Title: crfC – Clamp-binding protein CrfC in Escherichia coli [P0DM85]

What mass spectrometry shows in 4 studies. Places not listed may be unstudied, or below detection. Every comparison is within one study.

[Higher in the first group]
• hfq deletion vs wild type — Escherichia coli K-12 MG1655 cells grown in Gutnick minimal medium and nitrogen-starved for 24 h — 4.8x (n=3)

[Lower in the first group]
• tolC ybjP double deletion vs wild type, exponential phase — Escherichia coli BW25113 cells grown in Mueller Hinton broth, exponential phase — quantified only in WT exponential (n=3)
• tolC ybjP double deletion vs wild type, stationary phase — Escherichia coli BW25113 cells grown in Mueller Hinton broth, stationary phase — quantified only in WT stationary (n=3)
• Resc4 expression vs natural metC expression — soluble fraction of E. coli delta metC cells grown in minimal medium to stationary phase — 2.5x (n=3)
• tsp deletion vs wild type — Escherichia coli K-12 MG1655 cells in late stationary phase LB culture — 2x (n=3)